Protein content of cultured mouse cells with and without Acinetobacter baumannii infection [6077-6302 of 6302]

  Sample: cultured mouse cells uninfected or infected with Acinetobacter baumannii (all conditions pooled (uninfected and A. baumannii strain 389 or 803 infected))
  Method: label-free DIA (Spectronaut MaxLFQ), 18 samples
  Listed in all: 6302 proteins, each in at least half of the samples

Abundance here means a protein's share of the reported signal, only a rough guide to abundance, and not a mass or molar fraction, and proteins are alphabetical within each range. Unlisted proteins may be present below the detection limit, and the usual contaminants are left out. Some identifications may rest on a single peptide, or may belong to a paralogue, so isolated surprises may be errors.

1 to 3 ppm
  RIKEN cDNA 2310061I04 gene (2310061I04Rik) [B8JJ66]
  RIKEN cDNA 2700097O09 gene (2700097O09Rik) [Q6PGK3]
  RIKEN cDNA 2900026A02 gene (2900026A02Rik) [A0A1B0GR85]
  RIKEN cDNA A630001G21 gene (A630001G21Rik) [Q3UTB2]
  Tyrosine-protein kinase ABL1 (Abl1) [P00520]
  Adrenocortical dysplasia protein (Acd) [Q5EE38]
  tRNA-specific adenosine deaminase 1 (Adat1) [Q9JHI2]
  Uncharacterized aarF domain-containing protein kinase 2 (Adck2) [Q6NSR3]
  A kinase (PRKA) anchor protein 11 (Akap11) [E9Q777]
  UDP-N-acetylglucosamine transferase subunit ALG14 (Alg14) [Q9D081]
  Dol-P-Man:Man(5)GlcNAc(2)-PP-Dol alpha-1,3-mannosyltransferase (Alg3) [Q8K2A8]
  Activating molecule in BECN1-regulated autophagy protein 1 (Ambra1) [A2AH22]
  Ankyrin repeat domain-containing protein 39 (Ankrd39) [Q9D2X0]
  Rho GTPase-activating protein 21 (Arhgap21) [Q6DFV3]
  Armadillo repeat-containing protein 5 (Armc5) [Q5EBP3]
  ATPase family, AAA domain containing 2B (Atad2b) [A0A1W2P7J4]
  Cyclic AMP-dependent transcription factor ATF-2 (Atf2) [P16951]
  Beta-1,4-galactosyltransferase 3 (B4galt3) [Q91YY2]
  Bcl-2-like protein 11 (Bcl2l11) [O54918]
  B-cell lymphoma 6 protein homolog (Bcl6) [P41183]
  BEN domain-containing protein 3 (Bend3) [Q6PAL0]
  BRD4-interacting chromatin-remodeling complex-associated protein (Bicra) [F8VPZ9]
  Calcium-binding protein 39-like (Cab39l) [Q9DB16]
  Calmodulin-regulated spectrin-associated protein 1 (Camsap1) [A2AHC3]
  Calpain-5 (Capn5) [O08688]
  Coiled-coil domain-containing protein 91 (Ccdc91) [Q9D8L5]
  Coiled-coil domain-containing protein 92 (Ccdc92) [Q8VDN4]
  C-C motif chemokine 7 (Ccl7) [Q03366]
  Cyclin-D1-binding protein 1 (Ccndbp1) [Q3TVC7]
  Cyclin-F (Ccnf) [P51944]
  CMRF35-like molecule 8 (Cd300a) [Q6SJQ0]
  CDK5 regulatory subunit-associated protein 2 (Cdk5rap2) [Q8K389]
  Centrosomal protein of 162 kDa (Cep162) [Q6ZQ06]
  Centrosomal protein 78 (Cep78) [A0A494BA29]
  DNA helicase (Chd3) [B1AR17]
  CLK4-associating serine/arginine rich protein (Clasrp) [Q8CFC7]
  Chloride channel protein (Clcn3) [E9Q2I1]
  Metal transporter CNNM2 (Cnnm2) [Q3TWN3]
  Centriolin (Cntrl) [A2AL36]
  Macrophage colony-stimulating factor 1 (Csf1) [P07141]
  DENN domain-containing protein 2A (Dennd2a) [Q8C4S8]
  DENN/MADD domain containing 4A (Dennd4a) [E9Q8V6]
  Dynamin-binding protein (Dnmbp) [Q6TXD4]
  Protein downstream neighbor of Son (Donson) [Q9QXP4]
  Dipeptidase 2 (Dpep2) [Q8C255]
  Denticleless protein homolog (Dtl) [Q3TLR7]
  Erythroid differentiation-related factor 1 (Edrf1) [Q6GQV7]
  Eukaryotic translation initiation factor 1b (Eif1b) [Q9CXU9]
  Eukaryotic translation initiation factor 2-alpha kinase 3 (Eif2ak3) [Q9Z2B5]
  ELAV-like protein 4 (Elavl4) [Q61701]
  DNA excision repair protein ERCC-1 (Ercc1) [P07903]
  Ergosterol biosynthetic protein 28 homolog (Erg28) [Q9ERY9]
  Ena/VASP-like protein (Evl) [P70429]
  Family with sequence similarity 104, member A (Fam104a) [A2A6P4]
  Protein FAM13A (Fam13a) [Q8BGI4]
  Protein FAM210B, mitochondrial (Fam210b) [Q9D8B6]
  F-box DNA helicase 1 (Fbh1) [Q8K2I9]
  F-box and leucine-rich repeat protein 18 (Fbxl18) [E9PYR1]
  F-box/LRR-repeat protein 6 (Fbxl6) [Q9QXW0]
  F-box only protein 11 (Fbxo11) [Q7TPD1]
  FHF complex subunit HOOK-interacting protein 2B (Fhip2b) [Q80YR2]
  Formin-like protein 2 (Fmnl2) [A2APV2]
  Protein c-Fos (Fos) [P01101]
  Forkhead box protein R2 (Foxr2) [Q3UM89]
  Alpha-(1,6)-fucosyltransferase (Fut8) [Q9WTS2]
  Non-lysosomal glucosylceramidase (Gba2) [Q69ZF3]
  Guanylate-binding protein 5 (Gbp5) [Q8CFB4]
  Geminin (Gmnn) [O88513]
  Golgin subfamily A member 1 (Golga1) [Q9CW79]
  Glutathione S-transferase C-terminal domain-containing protein (Gstcd) [Q5RL51]
  Glutathione S-transferase Mu 4 (Gstm4) [Q8R5I6]
  Histone H2AX (H2ax) [P27661]
  Hdc homolog, cell cycle regulator (Heca) [Q3V1N5]
  Homocysteine-responsive endoplasmic reticulum-resident ubiquitin-like domain member 1 protein (Herpud1) [Q9JJK5]
  HMG box domain containing 4 (Hmgxb4) [Q80Y32]
  BLOC-3 complex member HPS1 (Hps1) [O08983]
  Pyrin and HIN domain-containing protein 1-like (Ifi214/Pyhin1) [Q504N7]
  Intraflagellar transport protein 46 homolog (Ift46) [Q9DB07]
  Protein IMPACT (Impact) [O55091]
  Phosphatidylinositide phosphatase SAC2 (Inpp5f) [Q8CDA1]
  KN motif and ankyrin repeat domain-containing protein 2 (Kank2) [Q8BX02]
  KAT8 regulatory NSL complex subunit 2 (Kansl2) [Q8BQR4]
  KATNB1-like protein 1 (Katnbl1) [Q9CWJ3]
  Lysine-specific demethylase 6B (Kdm6b) [Q5NCY0]
  Protein KHNYN (Khnyn) [Q80U38]
  Kinesin-like protein KIF1C (Kif1c) [O35071]
  Kinesin heavy chain isoform 5C (Kif5c) [P28738]
  Kelch-like protein 11 (Klhl11) [Q8CE33]
  Histone-lysine N-methyltransferase 2B (Kmt2b) [O08550]
  L1 cell adhesion molecule (L1cam) [A2AFG7]
  Lipid droplet assembly factor 1 (Ldaf1) [Q922Z1]
  Galectin-related protein (Lgalsl) [Q8VED9]
  Phosphatidate phosphatase LPIN2 (Lpin2) [Q99PI5]
  Low-density lipoprotein receptor-related protein 1B (Lrp1b) [Q9JI18]
  Protein MCM10 homolog (Mcm10) [Q0VBD2]
  MTOR-associated protein MEAK7 (Meak7) [Q8K0P3]
  E3 ubiquitin-protein ligase MIB1 (Mib1) [Q80SY4]
  Mis18-binding protein 1 (Mis18bp1) [Q80WQ8]
  M-phase-specific PLK1-interacting protein (Mplkip) [Q9D011]
  Mitochondrial ribosome associated GTPase 2 (Mtg2) [A2AFK4]
  Myosin light chain 6B (Myl6b) [Q8CI43]
  Unconventional myosin-Id (Myo1d) [Q5SYD0]
  Glutamine-dependent NAD(+) synthetase (Nadsyn1) [Q711T7]
  Nck-associated protein 5-like (Nckap5l) [Q6GQX2]
  Nuclear receptor coactivator 4 (Ncoa4) [Q5U4H9]
  Non-homologous end-joining factor 1 (Nhej1) [Q3KNJ2]
  NHS-like protein 3 (Nhsl3) [A2A7S8]
  Nucleotide-binding oligomerization domain-containing protein 2 (Nod2) [Q8K3Z0]
  Nuclear receptor-binding factor 2 (Nrbf2) [Q8VCQ3]
  tRNA (cytosine(72)-C(5))-methyltransferase NSUN6 (Nsun6) [Q7TS68]
  Outer dense fiber protein 2 (Odf2) [A3KGV1]
  Protocadherin gamma A6 (Pcdhga6) [Q91XY2]
  Programmed cell death protein 4 (Pdcd4) [Q61823]
  [Pyruvate dehydrogenase [acetyl-transferring]]-phosphatase 1, mitochondrial (Pdp1) [Q3UV70]
  Polyhomeotic-like protein 3 (Phc3) [Q8CHP6]
  Phospholipase D2 (Pld2) [P97813]
  Pleckstrin homology domain-containing family A member 3 (Plekha3) [Q9ERS4]
  Plexin-A2 (Plxna2) [P70207]
  Calcium-independent phospholipase A2-gamma (Pnpla8) [Q8K1N1]
  4732496O08Rik protein (Pramel12) [Q8CE24]
  Ras-related protein Rab-28 (Rab28) [Q99KL7]
  Retinoic acid early-inducible protein 1-beta (Raet1b) [O08603]
  Retinoblastoma-associated protein (Rb1) [P13405]
  RING finger and CHY zinc finger domain-containing protein 1 (Rchy1) [Q9CR50]
  Retinol dehydrogenase 14 (Rdh14) [Q9ERI6]
  DNA-binding protein REPIN1 (Repin1) [Q5U4E2]
  Regulatory factor X-associated protein (Rfxap) [Q8VCG9]
  Rapamycin-insensitive companion of mTOR (Rictor) [Q6QI06]
  E3 ubiquitin-protein ligase RNF185 (Rnf185) [Q91YT2]
  Ras-responsive element-binding protein 1 (Rreb1) [Q3UH06]
  RWD domain-containing protein 2A (Rwdd2a) [Q9D9S3]
  Suppressor APC domain-containing protein 2 (Sapcd2) [Q9D818]
  Protein SCO1 homolog, mitochondrial (Sco1) [Q5SUC9]
  Selenocysteine insertion sequence-binding protein 2 (Secisbp2) [Q3U1C4]
  Phosphatidylcholine:ceramide cholinephosphotransferase 1 (Sgms1) [Q8VCQ6]
  Sialoadhesin (Siglec1) [Q62230]
  Sialic acid-binding Ig-like lectin 12 (Siglec12) [Q91Y57]
  S-phase kinase-associated protein 2 (Skp2) [Q9Z0Z3]
  Large neutral amino acids transporter small subunit 4 (Slc43a2) [Q8CGA3]
  Sodium/hydrogen exchanger 9 (Slc9a9) [Q8BZ00]
  Schlafen family member 5 (Slfn5) [Q8CBA2]
  Schlafen family member 8 (Slfn8) [B1ARD8]
  Structure-specific endonuclease subunit SLX4 (Slx4) [Q6P1D7]
  Telomerase-binding protein EST1A (Smg6) [P61406]
  Smoothelin (Smtn) [Q921U8]
  Speckle-type POZ protein (Spop) [Q6ZWS8]
  Protein sprouty homolog 2 (Spry2) [Q9QXV8]
  Serine/threonine-protein kinase 16 (Stk16) [O88697]
  Syntaxin-17 (Stx17) [Q9D0I4]
  KICSTOR complex protein SZT2 (Szt2) [A2A9C3]
  Protein TASOR (Tasor) [Q69ZR9]
  Methylcytosine dioxygenase TET3 (Tet3) [Q8BG87]
  52 kDa repressor of the inhibitor of the protein kinase (Thap12) [Q9CUX1]
  Transmembrane channel-like protein 6 (Tmc6) [Q7TN60]
  Transmembrane protein 222 (Tmem222) [Q8BVA2]
  TNFAIP3-interacting protein 2 (Tnip2) [Q99JG7]
  182 kDa tankyrase-1-binding protein (Tnks1bp1) [P58871]
  Tonsoku-like protein (Tonsl) [Q6NZL6]
  Torsin-4A (Tor4a) [Q8BH02]
  Tripartite motif-containing protein 3 (Trim3) [Q9R1R2]
  E3 ubiquitin-protein ligase TRIM35 (Trim35) [Q8C006]
  E3 ubiquitin-protein ligase TRIM47 (Trim47) [Q8C0E3]
  E3 ubiquitin-protein ligase TRIM65 (Trim65) [Q8BFW4]
  Transient receptor potential cation channel subfamily M member 7 (Trpm7) [Q923J1]
  Tetratricopeptide repeat protein 12 (Ttc12) [Q8BW49]
  Tetratricopeptide repeat protein 17 (Ttc17) [E9PVB5]
  Gamma-tubulin complex component 5 (Tubgcp5) [Q8BKN5]
  Ubiquitin-conjugating enzyme E2 J2 (Ube2j2) [Q6P073]
  RING finger protein unkempt homolog (Unk) [Q8BL48]
  Uridine phosphorylase 1 (Upp1) [P52624]
  Upstream stimulatory factor 2 (Usf2) [Q64705]
  Ubiquitin carboxyl-terminal hydrolase 30 (Usp30) [Q3UN04]
  WD repeat-containing protein 44 (Wdr44) [Q6NVE8]
  WD and tetratricopeptide repeats protein 1 (Wdtc1) [Q80ZK9]
  WAS/WASL-interacting protein family member 2 (Wipf2) [Q6PEV3]
  WD repeat and SOCS box-containing protein 1 (Wsb1) [O54927]
  YEATS domain-containing protein 2 (Yeats2) [Q3TUF7]
  Protein YIF1A (Yif1a) [Q91XB7]
  Palmitoyltransferase ZDHHC5 (Zdhhc5) [Q8VDZ4]
  AN1-type zinc finger protein 5 (Zfand5) [O88878]
  Zinc finger protein 217 (Zfp217) [Q3U0X6]
  Zinc finger protein 384 (Zfp384) [D3YX49]
  Zinc finger protein 65 (Zfp65) [Q91W94]
  Zinc finger protein 825 (Zfp825) [K7N5X2]
  E3 ubiquitin-protein ligase ZFP91 (Zfp91) [Q62511]
  Zinc finger protein ZFPM1 (Zfpm1) [O35615]
  Zinc finger MIZ domain-containing protein 2 (Zmiz2) [Q8CIE2]
  Zinc finger MYM-type protein 2 (Zmym2) [Q9CU65]
  Zinc finger protein 280D (Znf280d) [Q68FE8]
  Zinc finger protein 516 (Znf516) [Q7TSH3]
  Zinc finger protein 668 (Znf668) [Q8K2R5]
  Zinc finger protein 771 (Znf771) [Q8BJ90]
  Zinc finger protein 787 (Znf787) [Q8BIF9]
  Zinc finger protein 865 (Znf865) [Q3U3I9]

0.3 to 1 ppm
  Ankyrin repeat domain-containing protein 11 (Ankrd11) [E9Q4F7]
  Coiled-coil domain-containing protein 69 (Ccdc69) [Q3TCJ8]
  C-X-C chemokine receptor type 4 (Cxcr4) [P70658]
  Dystroglycan 1 (Dag1) [Q62165]
  DEP domain-containing mTOR-interacting protein (Deptor) [Q570Y9]
  Probable ATP-dependent RNA helicase DHX40 (Dhx40) [Q6PE54]
  Eukaryotic translation initiation factor 5A-2 (Eif5a2) [Q8BGY2]
  GDNF-inducible zinc finger protein 1 (Gzf1) [Q4VBD9]
  Intraflagellar transport protein 81 homolog (Ift81) [O35594]
  Inositol polyphosphate-5-phosphatase A (Inpp5a) [Q7TNC9]
  Insulin receptor (Insr) [P15208]
  Jun dimerization protein 2 (Jdp2) [P97875]
  Neutrophil gelatinase-associated lipocalin (Lcn2) [P11672]
  E3 ubiquitin-protein ligase LRSAM1 (Lrsam1) [Q80ZI6]
  Structure-specific endonuclease subunit MUS81 (Mus81) [Q91ZJ0]
  Unconventional myosin-IXa (Myo9a) [Q8C170]
  Oxysterols receptor LXR-beta (Nr1h2) [Q60644]
  Uncharacterized protein CXorf38 homolog (Q8C5K5)
  E3 ubiquitin-protein ligase RNF168 (Rnf168) [Q80XJ2]
  Spindle assembly abnormal protein 6 homolog (Sass6) [Q80UK7]
  SUMO-interacting motif-containing protein 1 (Simc1) [E9Q6E9]
  Transforming growth factor beta-3 proprotein (Tgfb3) [P17125]
  Ubiquitin carboxyl-terminal hydrolase 22 (Usp22/Usp27x) [Q5DU02]
  Ubiquitin carboxyl-terminal hydrolase 33 (Usp33) [Q8R5K2]
  Zinc finger protein 143 (Znf143) [O70230]
  Zinc finger protein OZF (Znf146) [Q8BQN6]
  E3 SUMO-protein ligase ZNF451 (Znf451) [Q8C0P7]
  Zinc finger protein 467 (Znf467) [Q8JZL0]
  Zinc finger protein 48 (Znf48) [Q3US17]

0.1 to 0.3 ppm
  Cytoskeleton-associated protein 2-like (Ckap2l) [Q7TS74]
  Dynein axonemal heavy chain 12 (Dnah12) [Q3V0Q1]
  Zinc finger protein 62 (Zfp62) [Q8C827]